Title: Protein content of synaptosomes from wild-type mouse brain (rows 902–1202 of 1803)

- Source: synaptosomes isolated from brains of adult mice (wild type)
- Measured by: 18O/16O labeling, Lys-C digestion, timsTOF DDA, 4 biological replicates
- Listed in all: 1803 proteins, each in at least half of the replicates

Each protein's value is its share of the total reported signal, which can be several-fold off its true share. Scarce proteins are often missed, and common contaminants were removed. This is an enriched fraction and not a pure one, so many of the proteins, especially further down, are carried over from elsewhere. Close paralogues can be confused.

902. Ctnnd1, Catenin delta-1 | 71 ppm, known location: cell junction and adherens junction
903. Ube2v2, Ubiquitin-conjugating enzyme E2 variant 2 | 71 ppm
904. Plxna1, Plexin-A1 | 70 ppm, known location: cell membrane
905. Picalm, Phosphatidylinositol-binding clathrin assembly protein | 70 ppm, known location: cell membrane and membrane
906. Arhgef7, Rho guanine nucleotide exchange factor 7 | 70 ppm, known location: cell junction and focal adhesion
907. Prepl, Prolyl endopeptidase-like | 70 ppm, known location: cytoplasm and cytosol
908. Clu, Clusterin | 70 ppm, known location: secreted and nucleus
909. Ykt6, Synaptobrevin homolog YKT6 | 70 ppm, known location: cytoplasm and cytosol
910. Naca, Nascent polypeptide-associated complex subunit alpha, muscle-specific form | 70 ppm, known location: cytoplasm and nucleus
911. Mgll, Monoglyceride lipase | 70 ppm, known location: cytoplasm and cytosol
912. Erc1, ELKS/Rab6-interacting/CAST family member 1 | 69 ppm, known location: cytoplasm and cytoskeleton
913. S1pr1, Sphingosine 1-phosphate receptor 1 | 69 ppm, known location: cell membrane and endosome
914. Strn3, Striatin-3 | 69 ppm, known location: cytoplasm and membrane
915. Lrrc57, Leucine-rich repeat-containing protein 57 | 69 ppm, known location: membrane
916. Gk, Glycerol kinase | 68 ppm, known location: mitochondrion and nucleus
917. Slc6a5, Sodium- and chloride-dependent glycine transporter 2 | 68 ppm, known location: cell membrane
918. Tpt1, Translationally-controlled tumor protein | 68 ppm, known location: cytoplasm
919. Slc16a1, Monocarboxylate transporter 1 | 68 ppm, known location: cell membrane and basolateral cell membrane
920. Rtcb, RNA-splicing ligase RtcB homolog | 68 ppm, known location: nucleus and cytoplasm
921. Nlgn1, Neuroligin-1 | 67 ppm, known location: cell membrane and postsynaptic density
922. Eif4a1, Eukaryotic initiation factor 4A-I | 67 ppm, known location: cytoplasm and perinuclear region
923. Cyrib, CYFIP-related Rac1 interactor B | 67 ppm, known location: membrane and mitochondrion
924. Ubxn6, UBX domain-containing protein 6 | 67 ppm, known location: cytoplasm and cytosol
925. Acaa2, 3-ketoacyl-CoA thiolase, mitochondrial | 67 ppm, known location: mitochondrion
926. Farp1, FERM, ARHGEF and pleckstrin domain-containing protein 1 | 66 ppm, known location: cell membrane and synapse
927. Cul3, Cullin-3 | 66 ppm, known location: nucleus and Golgi
928. Srgap3, SLIT-ROBO Rho GTPase-activating protein 3 | 66 ppm
929. Armc10, Armadillo repeat-containing protein 10 | 66 ppm, known location: endoplasmic reticulum and mitochondrion
930. Vps13a, Intermembrane lipid transfer protein VPS13A | 66 ppm, known location: mitochondrion and endoplasmic reticulum
931. Apoo, MICOS complex subunit Mic26 | 66 ppm, known location: mitochondrion and endoplasmic reticulum
932. Ugp2, UTP--glucose-1-phosphate uridylyltransferase | 66 ppm, known location: cytoplasm
933. Pgd, 6-phosphogluconate dehydrogenase, decarboxylating | 66 ppm, known location: cytoplasm
934. Cct6b, T-complex protein 1 subunit zeta-2 | 65 ppm, known location: cytoplasm
935. Ndufb6, NADH dehydrogenase [ubiquinone] 1 beta subcomplex subunit 6 | 65 ppm, known location: mitochondrion
936. Ncan, Neurocan core protein | 65 ppm, known location: secreted
937. Rp2, Protein XRP2 | 65 ppm, known location: cell membrane and cell projection
938. Cox6b1, Cytochrome c oxidase subunit 6B1 | 65 ppm, known location: mitochondrion
939. Ampd2, AMP deaminase 2 | 65 ppm
940. Pkp4, Plakophilin-4 | 65 ppm, known location: cell junction and desmosome
941. Rps4x, Small ribosomal subunit protein eS4 | 64 ppm, known location: cytoplasm and nucleus
942. Lingo1, Leucine-rich repeat and immunoglobulin-like domain-containing nogo receptor-interacting protein 1 | 63 ppm, known location: cell membrane
943. Pak2, Serine/threonine-protein kinase PAK 2 | 63 ppm, known location: cytoplasm and nucleus
944. Acat2, Acetyl-CoA acetyltransferase, cytosolic | 63 ppm, known location: cytoplasm and cytosol
945. Slc9a1, Sodium/hydrogen exchanger 1 | 63 ppm, known location: cell membrane and basolateral cell membrane
946. Mthfd1, C-1-tetrahydrofolate synthase, cytoplasmic | 63 ppm, known location: cytoplasm
947. Dync1i1, Cytoplasmic dynein 1 intermediate chain 1 | 63 ppm, known location: cytoplasm and chromosome
948. Golm2, Protein GOLM2 | 63 ppm, known location: membrane
949. Tprg1l, Tumor protein p63-regulated gene 1-like protein | 63 ppm, known location: cytoplasmic vesicle and secretory vesicle
950. Naxd, ATP-dependent (S)-NAD(P)H-hydrate dehydratase | 62 ppm, known location: mitochondrion
951. Yars1, Tyrosine--tRNA ligase, cytoplasmic | 62 ppm, known location: cytoplasm and nucleus
952. Vamp4, Vesicle-associated membrane protein 4 | 62 ppm, known location: Golgi
953. Psma3, Proteasome subunit alpha type-3 | 62 ppm, known location: cytoplasm and nucleus
954. Gsta4, Glutathione S-transferase A4 | 62 ppm, known location: cytoplasm
955. Ppp2r2a, Serine/threonine-protein phosphatase 2A 55 kDa regulatory subunit B alpha isoform | 62 ppm
956. Nfs1, Cysteine desulfurase | 61 ppm, known location: mitochondrion
957. Me1, NADP-dependent malic enzyme | 61 ppm, known location: cytoplasm
958. Fahd2a, Oxaloacetate tautomerase Fahd2a, mitochondrial | 61 ppm, known location: mitochondrion
959. Ptpn11, Tyrosine-protein phosphatase non-receptor type 11 | 61 ppm, known location: cytoplasm
960. Hpcal1, Hippocalcin-like protein 1 | 61 ppm, known location: membrane
961. Nptxr, Neuronal pentraxin receptor | 61 ppm, known location: membrane
962. Mon2, Protein MON2 homolog | 61 ppm, known location: early endosome membrane
963. Kiaa1549, UPF0606 protein KIAA1549 | 60 ppm, known location: membrane and cell projection
964. Homer2, Homer protein homolog 2 | 60 ppm, known location: cytoplasm and cell membrane
965. Exog, Nuclease EXOG, mitochondrial | 60 ppm, known location: mitochondrion
966. Cul5, Cullin-5 | 60 ppm, known location: nucleus
967. Smap1, Stromal membrane-associated protein 1 | 60 ppm, known location: cell membrane
968. Hip1r, Huntingtin-interacting protein 1-related protein | 60 ppm, known location: cytoplasm and perinuclear region
969. Stoml2, Stomatin-like protein 2, mitochondrial | 59 ppm, known location: cell membrane and mitochondrion
970. Lamp5, Lysosome-associated membrane glycoprotein 5 | 59 ppm, known location: cytoplasmic vesicle membrane and cell membrane
971. Relch, RAB11-binding protein RELCH | 59 ppm, known location: recycling endosome and Golgi
972. Pls3, Plastin-3 | 59 ppm, known location: cytoplasm
973. Prxl2a, Peroxiredoxin-like 2A | 59 ppm, known location: cytoplasm and secreted
974. Tfam, Transcription factor A, mitochondrial | 58 ppm, known location: mitochondrion and nucleus
975. Acot11, Acyl-coenzyme A thioesterase 11 | 58 ppm, known location: mitochondrion and cytoplasm
976. Rab8a, Ras-related protein Rab-8A | 58 ppm, known location: cell membrane and Golgi
977. Adgrb3, Adhesion G protein-coupled receptor B3 | 58 ppm, known location: cell membrane
978. Faim2, Protein lifeguard 2 | 58 ppm, known location: cell membrane and membrane raft
979. Kalrn, Kalirin | 58 ppm, known location: cytoplasm and cytoskeleton
980. Epha4, Ephrin type-A receptor 4 | 57 ppm, known location: cell membrane and cell projection
981. Scp2, Sterol carrier protein 2 | 57 ppm, known location: cytoplasm and peroxisome
982. Gsr, Glutathione reductase, mitochondrial | 57 ppm, known location: mitochondrion and cytoplasm
983. Ap1m1, AP-1 complex subunit mu-1 | 57 ppm, known location: Golgi and cytoplasmic vesicle
984. Astn1, Astrotactin-1 | 57 ppm, known location: cell membrane and perikaryon
985. Rpl4, Large ribosomal subunit protein uL4 | 57 ppm, known location: cytoplasm
986. Txnl1, Thioredoxin-like protein 1 | 56 ppm, known location: cytoplasm and nucleus
987. Me2, NAD-dependent malic enzyme, mitochondrial | 56 ppm, known location: mitochondrion
988. Nherf1, Na(+)/H(+) exchange regulatory cofactor NHE-RF1 | 56 ppm, known location: cytoplasm and apical cell membrane
989. Prrt3, Proline-rich transmembrane protein 3 | 56 ppm, known location: membrane
990. Gps1, COP9 signalosome complex subunit 1 | 56 ppm, known location: cytoplasm and nucleus
991. Cfl2, Cofilin-2 | 55 ppm, known location: nucleus and cytoplasm
992. Scg2, Secretogranin-2 | 55 ppm, known location: secreted
993. Rpl5, Large ribosomal subunit protein uL18 | 55 ppm, known location: cytoplasm and nucleus
994. Nlgn3, Neuroligin-3 | 55 ppm, known location: cell membrane and synapse
995. Rala, Ras-related protein Ral-A | 55 ppm, known location: cell membrane and cleavage furrow
996. Vps50, Syndetin | 55 ppm, known location: recycling endosome and membrane
997. Grm5, Metabotropic glutamate receptor 5 | 55 ppm, known location: cell membrane
998. Psmd3, 26S proteasome non-ATPase regulatory subunit 3 | 55 ppm
999. Rab12, Ras-related protein Rab-12 | 54 ppm, known location: recycling endosome membrane and lysosome
1000. Pygm, Glycogen phosphorylase, muscle form | 54 ppm
1001. Acp1, Low molecular weight phosphotyrosine protein phosphatase | 54 ppm, known location: cytoplasm
1002. Elmo2, Engulfment and cell motility protein 2 | 54 ppm, known location: cytoplasm and cytosol
1003. Scamp3, Secretory carrier-associated membrane protein 3 | 54 ppm, known location: membrane
1004. Sparcl1, SPARC-like protein 1 | 54 ppm, known location: secreted and extracellular space
1005. Slc39a10, Zinc transporter ZIP10 | 53 ppm, known location: cell membrane and apical cell membrane
1006. Micu1, Calcium uptake protein 1, mitochondrial | 53 ppm, known location: mitochondrion
1007. Gdpd1, Lysophospholipase D GDPD1 | 53 ppm, known location: cytoplasm and membrane
1008. Vps45, Vacuolar protein sorting-associated protein 45 | 53 ppm, known location: Golgi and endosome membrane
1009. Sbf1, Myotubularin-related protein 5 | 53 ppm, known location: cytoplasm and perinuclear region
1010. Adgrl3, Adhesion G protein-coupled receptor L3 | 53 ppm, known location: cell membrane and postsynaptic cell membrane
1011. Agap2, Arf-GAP with GTPase, ANK repeat and PH domain-containing protein 2 | 53 ppm, known location: cytoplasm and nucleus
1012. Begain, Brain-enriched guanylate kinase-associated protein | 53 ppm, known location: cytoplasm and membrane
1013. Tnik, Traf2 and NCK-interacting protein kinase | 53 ppm, known location: nucleus and cytoplasm
1014. Lta4h, Leukotriene A-4 hydrolase | 53 ppm, known location: cytoplasm
1015. Pccb, Propionyl-CoA carboxylase beta chain, mitochondrial | 52 ppm, known location: mitochondrion
1016. Kcna2, Potassium voltage-gated channel subfamily A member 2 | 52 ppm, known location: cell membrane and membrane
1017. Gnb5, Guanine nucleotide-binding protein subunit beta-5 | 52 ppm, known location: membrane
1018. Rpn1, Dolichyl-diphosphooligosaccharide--protein glycosyltransferase subunit 1 | 52 ppm, known location: endoplasmic reticulum
1019. Myl12b/Myl9, Myosin regulatory light chain 12B | 52 ppm
1020. Fkbp2, Peptidyl-prolyl cis-trans isomerase FKBP2 | 52 ppm, known location: endoplasmic reticulum
1021. Slc14a1, Urea transporter 1 | 51 ppm, known location: cell membrane and basolateral cell membrane
1022. Gabrb1/Gabrb2, Gamma-aminobutyric acid receptor subunit beta-1 | 51 ppm, known location: postsynaptic cell membrane and cell membrane
1023. Pacsin2, Protein kinase C and casein kinase substrate in neurons protein 2 | 51 ppm, known location: cytoplasm and cytoskeleton
1024. Kcnd2, A-type voltage-gated potassium channel KCND2 | 51 ppm, known location: cell membrane and cell projection
1025. Vac14, Protein VAC14 homolog | 51 ppm, known location: endosome membrane and microsome membrane
1026. Tom1l2, TOM1-like protein 2 | 51 ppm
1027. Hapln1, Hyaluronan and proteoglycan link protein 1 | 51 ppm, known location: secreted and extracellular space
1028. Rplp0, Large ribosomal subunit protein uL10 | 50 ppm, known location: nucleus and cytoplasm
1029. Fabp5, Fatty acid-binding protein 5 | 50 ppm, known location: cytoplasm and nucleus
1030. Cops2, COP9 signalosome complex subunit 2 | 50 ppm, known location: cytoplasm and nucleus
1031. Aldh1a1, Aldehyde dehydrogenase 1A1 | 50 ppm, known location: cytoplasm and cytosol
1032. Hgs, Hepatocyte growth factor-regulated tyrosine kinase substrate | 50 ppm, known location: cytoplasm and early endosome membrane
1033. Phf24, PHD finger protein 24 | 50 ppm
1034. Aldh9a1, 4-trimethylaminobutyraldehyde dehydrogenase | 50 ppm, known location: cytoplasm and cytosol
1035. Akap12, A-kinase anchor protein 12 | 50 ppm, known location: cytoplasm and cytoskeleton
1036. Ppt1, Palmitoyl-protein thioesterase 1 | 49 ppm, known location: lysosome and secreted
1037. Rab27b, Ras-related protein Rab-27B | 49 ppm, known location: membrane and late endosome
1038. Gabbr1, Gamma-aminobutyric acid type B receptor subunit 1 | 49 ppm, known location: cell membrane and postsynaptic cell membrane
1039. Cab39, Calcium-binding protein 39 | 49 ppm, known location: cytoplasm
1040. Slc7a5, Large neutral amino acids transporter small subunit 1 | 49 ppm, known location: apical cell membrane and cell membrane
1041. Pip5k1c, Phosphatidylinositol 4-phosphate 5-kinase type-1 gamma | 49 ppm, known location: cell membrane and endomembrane system
1042. Slc25a46, Mitochondrial outer membrane protein SLC25A46 | 48 ppm, known location: mitochondrion
1043. Tecr, Very-long-chain enoyl-CoA reductase | 48 ppm, known location: endoplasmic reticulum
1044. Rpl6, Large ribosomal subunit protein eL6 | 48 ppm, known location: cytoplasm and cytosol
1045. Phyhip, Phytanoyl-CoA hydroxylase-interacting protein | 48 ppm
1046. Nars1, Asparagine--tRNA ligase, cytoplasmic | 48 ppm, known location: cytoplasm
1047. Fam81a, Protein FAM81A | 48 ppm, known location: postsynaptic density and cytoplasm
1048. Fhl1, Four and a half LIM domains protein 1 | 48 ppm, known location: cytoplasm and nucleus
1049. Psma4, Proteasome subunit alpha type-4 | 48 ppm, known location: cytoplasm and nucleus
1050. Lxn, Latexin | 47 ppm, known location: cytoplasm
1051. Psmd2, 26S proteasome non-ATPase regulatory subunit 2 | 47 ppm
1052. Emb, Embigin | 47 ppm, known location: cell membrane and synapse
1053. Rab39b, Ras-related protein Rab-39B | 47 ppm, known location: cell membrane and cytoplasmic vesicle membrane
1054. Nos1, Nitric oxide synthase 1 | 47 ppm, known location: cell membrane and sarcolemma
1055. Gucy1b1, Guanylate cyclase soluble subunit beta-1 | 47 ppm, known location: cytoplasm
1056. Pgp, Glycerol-3-phosphate phosphatase | 47 ppm
1057. Snx1, Sorting nexin-1 | 47 ppm, known location: endosome membrane and Golgi
1058. Dip2b, Disco-interacting protein 2 homolog B | 47 ppm, known location: cell projection and dendrite
1059. Cacng2, Voltage-dependent calcium channel gamma-2 subunit | 47 ppm, known location: membrane and synapse
1060. Wdr48, WD repeat-containing protein 48 | 47 ppm, known location: nucleus and cytoplasm
1061. Rad23b, UV excision repair protein RAD23 homolog B | 47 ppm, known location: nucleus and cytoplasm
1062. Stx6, Syntaxin-6 | 47 ppm, known location: Golgi and recycling endosome membrane
1063. Pea15, Astrocytic phosphoprotein PEA-15 | 47 ppm, known location: cytoplasm
1064. Atp9a, Probable phospholipid-transporting ATPase IIA | 46 ppm, known location: early endosome membrane and recycling endosome membrane
1065. Clpp, ATP-dependent Clp protease proteolytic subunit, mitochondrial | 46 ppm, known location: mitochondrion
1066. Cep170, Centrosomal protein of 170 kDa | 46 ppm, known location: cytoplasm and cytoskeleton
1067. Slc30a9, Proton-coupled zinc antiporter SLC30A9, mitochondrial | 46 ppm, known location: mitochondrion and nucleus
1068. Psma6, Proteasome subunit alpha type-6 | 46 ppm, known location: cytoplasm and nucleus
1069. Capn5, Calpain-5 | 46 ppm
1070. Numbl, Numb-like protein | 46 ppm, known location: cytoplasm
1071. Arhgap44, Rho GTPase-activating protein 44 | 46 ppm, known location: cell projection and dendritic spine
1072. Fam162a, Protein FAM162A | 46 ppm, known location: mitochondrion
1073. Slc25a1, Tricarboxylate transport protein, mitochondrial | 46 ppm, known location: mitochondrion
1074. Dst, Dystonin | 46 ppm, known location: cytoplasm and cytoskeleton
1075. Fahd1, Oxaloacetate tautomerase FAHD1, mitochondrial | 46 ppm, known location: mitochondrion and cytoplasm
1076. Cacna1a, Voltage-dependent P/Q-type calcium channel subunit alpha-1A | 45 ppm, known location: cell membrane
1077. Pip4k2b, Phosphatidylinositol 5-phosphate 4-kinase type-2 beta | 45 ppm, known location: endoplasmic reticulum and cell membrane
1078. Gpc1, Glypican-1 | 45 ppm, known location: cell membrane and endosome
1079. Cd99l2, CD99 antigen-like protein 2 | 45 ppm, known location: cell membrane and cell junction
1080. Atp6ap2, Renin receptor | 45 ppm, known location: endoplasmic reticulum and lysosome
1081. Tsfm, Elongation factor Ts, mitochondrial | 45 ppm, known location: mitochondrion
1082. Sh3gl3, Endophilin-A3 | 45 ppm, known location: cytoplasm and early endosome membrane
1083. Idh1, Isocitrate dehydrogenase [NADP] cytoplasmic | 45 ppm, known location: cytoplasm and cytosol
1084. Slc6a3, Sodium-dependent dopamine transporter | 44 ppm, known location: cell membrane and cell projection
1085. Ddx1, ATP-dependent RNA helicase DDX1 | 43 ppm, known location: nucleus and cytoplasm
1086. Ak4, Adenylate kinase 4, mitochondrial | 43 ppm, known location: mitochondrion
1087. Ppp1cb, Serine/threonine-protein phosphatase PP1-beta catalytic subunit | 43 ppm, known location: cytoplasm and nucleus
1088. Vps13c, Intermembrane lipid transfer protein VPS13C | 43 ppm, known location: mitochondrion and lipid droplet
1089. Grk2, Beta-adrenergic receptor kinase 1 | 43 ppm, known location: cytoplasm and cell membrane
1090. Rab18, Ras-related protein Rab-18 | 43 ppm, known location: endoplasmic reticulum and Golgi
1091. Gmfb, Glia maturation factor beta | 43 ppm
1092. Pak3, Serine/threonine-protein kinase PAK 3 | 43 ppm, known location: cytoplasm
1093. Slc20a2, Sodium-dependent phosphate transporter 2 | 43 ppm, known location: cell membrane and apical cell membrane
1094. Cdc42bpb, Serine/threonine-protein kinase MRCK beta | 43 ppm, known location: cytoplasm and cell membrane
1095. Coro1b, Coronin-1B | 43 ppm, known location: cytoplasm and cytoskeleton
1096. Arhgef2, Rho guanine nucleotide exchange factor 2 | 43 ppm, known location: cytoplasm and cytoskeleton
1097. Tmed2, Transmembrane emp24 domain-containing protein 2 | 43 ppm, known location: cytoplasmic vesicle membrane and cytoplasmic vesicle
1098. Trim2, Tripartite motif-containing protein 2 | 43 ppm, known location: cytoplasm
1099. Prkcsh, Glucosidase 2 subunit beta | 43 ppm, known location: endoplasmic reticulum
1100. Psma2, Proteasome subunit alpha type-2 | 42 ppm, known location: cytoplasm and nucleus
1101. Sar1a, Small COPII coat GTPase SAR1A | 42 ppm, known location: endoplasmic reticulum and Golgi
1102. Aldh7a1, Alpha-aminoadipic semialdehyde dehydrogenase | 42 ppm, known location: cytoplasm and cytosol
1103. Klc2, Kinesin light chain 2 | 42 ppm, known location: cytoplasm and cytoskeleton
1104. Daam1, Disheveled-associated activator of morphogenesis 1 | 42 ppm, known location: cytoplasm and cytoskeleton
1105. Exoc2, Exocyst complex component 2 | 41 ppm, known location: midbody and midbody ring
1106. Abhd16a, Phosphatidylserine lipase ABHD16A | 41 ppm, known location: membrane
1107. Taok1, Serine/threonine-protein kinase TAO1 | 41 ppm, known location: cytoplasm
1108. Atad1, Outer mitochondrial transmembrane helix translocase | 41 ppm, known location: mitochondrion and peroxisome
1109. Eef1b, Elongation factor 1-beta | 41 ppm
1110. Hmox2, Heme oxygenase 2 | 41 ppm, known location: microsome membrane and endoplasmic reticulum
1111. Sorbs1, Sorbin and SH3 domain-containing protein 1 | 41 ppm, known location: cell junction and adherens junction
1112. Kif1a, Kinesin-like protein KIF1A | 41 ppm, known location: cytoplasm and cytoskeleton
1113. Psmd6, 26S proteasome non-ATPase regulatory subunit 6 | 41 ppm
1114. Stam, Signal transducing adapter molecule 1 | 40 ppm, known location: cytoplasm and early endosome membrane
1115. Adgrb1, Adhesion G protein-coupled receptor B1 | 40 ppm, known location: cell membrane and cell projection
1116. Gria1, Glutamate receptor 1 | 40 ppm, known location: cell membrane and endoplasmic reticulum
1117. Kcnq2, Potassium voltage-gated channel subfamily KQT member 2 | 40 ppm, known location: cell membrane
1118. Slc7a8, Large neutral amino acids transporter small subunit 2 | 40 ppm, known location: cell membrane and basolateral cell membrane
1119. Src, Proto-oncogene tyrosine-protein kinase Src | 40 ppm, known location: cell membrane and mitochondrion
1120. Gspt1/Gspt2, Eukaryotic peptide chain release factor GTP-binding subunit ERF3A | 40 ppm
1121. Get3, ATPase GET3 | 39 ppm, known location: cytoplasm and endoplasmic reticulum
1122. Eif4h, Eukaryotic translation initiation factor 4H | 39 ppm, known location: cytoplasm and perinuclear region
1123. Oat, Ornithine aminotransferase, mitochondrial | 39 ppm, known location: mitochondrion
1124. Psmd11, 26S proteasome non-ATPase regulatory subunit 11 | 39 ppm
1125. Dbt, Lipoamide acyltransferase component of branched-chain alpha-keto acid dehydrogenase complex, mitochondrial | 39 ppm, known location: mitochondrion
1126. Arf5, ADP-ribosylation factor 5 | 39 ppm, known location: Golgi and cytoplasm
1127. Fmn2, Formin-2 | 39 ppm, known location: cytoplasm and cytoskeleton
1128. Pitrm1, Presequence protease, mitochondrial | 39 ppm, known location: mitochondrion
1129. Exoc4, Exocyst complex component 4 | 39 ppm, known location: midbody and midbody ring
1130. Svop, Synaptic vesicle 2-related protein | 39 ppm, known location: cytoplasmic vesicle and secretory vesicle
1131. Dgke, Diacylglycerol kinase epsilon | 38 ppm, known location: membrane and cytoplasm
1132. Nucb1, Nucleobindin-1 | 38 ppm, known location: Golgi and cytoplasm
1133. Rab3gap1, Rab3 GTPase-activating protein catalytic subunit | 38 ppm, known location: cytoplasm and endoplasmic reticulum
1134. Pip4k2a, Phosphatidylinositol 5-phosphate 4-kinase type-2 alpha | 38 ppm, known location: cell membrane and nucleus
1135. Ngef, Ephexin-1 | 38 ppm, known location: cytoplasm and membrane
1136. Cnksr2, Connector enhancer of kinase suppressor of ras 2 | 38 ppm, known location: cytoplasm and membrane
1137. Hnrnpk, Heterogeneous nuclear ribonucleoprotein K | 38 ppm, known location: cytoplasm and nucleus
1138. Zdhhc17, Palmitoyltransferase ZDHHC17 | 38 ppm, known location: Golgi and cytoplasmic vesicle membrane
1139. Rab3gap2, Rab3 GTPase-activating protein non-catalytic subunit | 38 ppm, known location: cytoplasm and endoplasmic reticulum
1140. Twf1, Twinfilin-1 | 38 ppm, known location: cytoplasm and cytoskeleton
1141. S100a13, Protein S100-A13 | 37 ppm, known location: cytoplasm and secreted
1142. Slc25a25, Mitochondrial adenyl nucleotide antiporter SLC25A25 | 37 ppm, known location: mitochondrion
1143. Grpel1, GrpE protein homolog 1, mitochondrial | 37 ppm, known location: mitochondrion
1144. Syt3, Synaptotagmin-3 | 37 ppm, known location: cell membrane and cytoplasmic vesicle
1145. Tpd52l2, Tumor protein D54 | 37 ppm
1146. Syt12, Synaptotagmin-12 | 37 ppm, known location: cytoplasmic vesicle and secretory vesicle
1147. Gprin3, G protein-regulated inducer of neurite outgrowth 3 | 37 ppm
1148. Shisa7, Protein shisa-7 | 37 ppm, known location: postsynaptic density membrane
1149. Grm1, Metabotropic glutamate receptor 1 | 37 ppm, known location: cell membrane and postsynaptic cell membrane
1150. Mras, Ras-related protein M-Ras | 37 ppm, known location: cell membrane
1151. Gmps, GMP synthase [glutamine-hydrolyzing] | 37 ppm, known location: cytoplasm and cytosol
1152. Ctsb, Cathepsin B | 37 ppm, known location: lysosome and melanosome
1153. Psmb7, Proteasome subunit beta type-7 | 37 ppm, known location: cytoplasm and nucleus
1154. Sec22b, Vesicle-trafficking protein SEC22b | 37 ppm, known location: endoplasmic reticulum and Golgi
1155. Gak, Cyclin-G-associated kinase | 37 ppm, known location: cytoplasm and perinuclear region
1156. Cse1l, Exportin-2 | 37 ppm, known location: cytoplasm and nucleus
1157. Slc12a6, Solute carrier family 12 member 6 | 36 ppm, known location: cell membrane and basolateral cell membrane
1158. Mecr, Enoyl-[acyl-carrier-protein] reductase, mitochondrial | 36 ppm, known location: mitochondrion
1159. Trim9, E3 ubiquitin-protein ligase TRIM9 | 36 ppm, known location: cytoplasm and cell projection
1160. Arhgap26, Rho GTPase-activating protein 26 | 36 ppm, known location: cell junction and focal adhesion
1161. Bcl2l13, Bcl-2-like protein 13 | 36 ppm, known location: mitochondrion
1162. Pex5l, PEX5-related protein | 36 ppm, known location: cytoplasm and membrane
1163. Gstz1, Maleylacetoacetate isomerase | 36 ppm, known location: cytoplasm
1164. Cadm4, Cell adhesion molecule 4 | 36 ppm, known location: membrane
1165. Ccny, Cyclin-Y | 36 ppm, known location: cell membrane
1166. Rabl6, Rab-like protein 6 | 36 ppm, known location: nucleus and cytoplasm
1167. Ndufaf2, NADH dehydrogenase [ubiquinone] 1 alpha subcomplex assembly factor 2 | 36 ppm, known location: mitochondrion
1168. Cpne5, Copine-5 | 36 ppm, known location: perikaryon and cell projection
1169. Mpi, Mannose-6-phosphate isomerase | 36 ppm, known location: cytoplasm
1170. Fech, Ferrochelatase, mitochondrial | 36 ppm, known location: mitochondrion
1171. Trp53i11, Tumor protein p53-inducible protein 11 | 35 ppm, known location: membrane
1172. Inpp4a, Inositol polyphosphate-4-phosphatase type I A | 35 ppm, known location: early endosome membrane and recycling endosome membrane
1173. Actr3b, Actin-related protein 3B | 35 ppm, known location: cytoplasm and cytoskeleton
1174. Chl1, Neural cell adhesion molecule L1-like protein | 35 ppm, known location: cell membrane and secreted
1175. Wasf3, Actin-binding protein WASF3 | 35 ppm, known location: cytoplasm and cytoskeleton
1176. Necab2, N-terminal EF-hand calcium-binding protein 2 | 35 ppm, known location: cytoplasm and cell projection
1177. Acaa1a, 3-ketoacyl-CoA thiolase A, peroxisomal | 35 ppm, known location: peroxisome
1178. Sh3glb1, Endophilin-B1 | 35 ppm, known location: cytoplasm and Golgi
1179. Tnpo2, Transportin-2 | 34 ppm, known location: cytoplasm and nucleus
1180. Camk1d, Calcium/calmodulin-dependent protein kinase type 1D | 34 ppm, known location: cytoplasm and nucleus
1181. Dclk2, Serine/threonine-protein kinase DCLK2 | 34 ppm, known location: cytoplasm and cytoskeleton
1182. Atxn10, Ataxin-10 | 34 ppm, known location: cytoplasm and perinuclear region
1183. Atl2, Atlastin-2 | 34 ppm, known location: endoplasmic reticulum
1184. Gabra3, Gamma-aminobutyric acid receptor subunit alpha-3 | 34 ppm, known location: postsynaptic cell membrane and cell membrane
1185. Ddx6, Probable ATP-dependent RNA helicase DDX6 | 34 ppm, known location: cytoplasm and p-body
1186. Mul1, Mitochondrial ubiquitin ligase activator of NFKB 1 | 34 ppm, known location: mitochondrion and peroxisome
1187. Ganab, Neutral alpha-glucosidase AB | 34 ppm, known location: endoplasmic reticulum and Golgi
1188. Nceh1, Neutral cholesterol ester hydrolase 1 | 34 ppm, known location: cell membrane and microsome
1189. Hint3, Adenosine 5'-monophosphoramidase HINT3 | 33 ppm, known location: cytoplasm and nucleus
1190. Arpc5, Actin-related protein 2/3 complex subunit 5 | 33 ppm, known location: cytoplasm and cytoskeleton
1191. Ddx3x/Ddx3y/D1Pas1, ATP-dependent RNA helicase DDX3X | 33 ppm, known location: cell membrane and nucleus
1192. Mark3, MAP/microtubule affinity-regulating kinase 3 | 33 ppm, known location: cell membrane and cell projection
1193. Fundc2, FUN14 domain-containing protein 2 | 33 ppm, known location: mitochondrion and nucleus
1194. Cops4, COP9 signalosome complex subunit 4 | 33 ppm, known location: cytoplasm and nucleus
1195. Magi2, Membrane-associated guanylate kinase, WW and PDZ domain-containing protein 2 | 33 ppm, known location: cytoplasm and late endosome
1196. Enah, Protein enabled homolog | 33 ppm, known location: cytoplasm and cytoskeleton
1197. Brsk1, Serine/threonine-protein kinase BRSK1 | 33 ppm, known location: cytoplasm and nucleus
1198. Fdps, Farnesyl pyrophosphate synthase | 33 ppm, known location: cytoplasm
1199. Capza1, F-actin-capping protein subunit alpha-1 | 33 ppm, known location: cytoplasm and cytoskeleton
1200. Cyld, Ubiquitin carboxyl-terminal hydrolase CYLD | 33 ppm, known location: cytoplasm and perinuclear region
1201. Plppr3, Phospholipid phosphatase-related protein type 3 | 33 ppm, known location: membrane
1202. Rack1, Small ribosomal subunit protein RACK1 | 33 ppm, known location: cell membrane and cytoplasm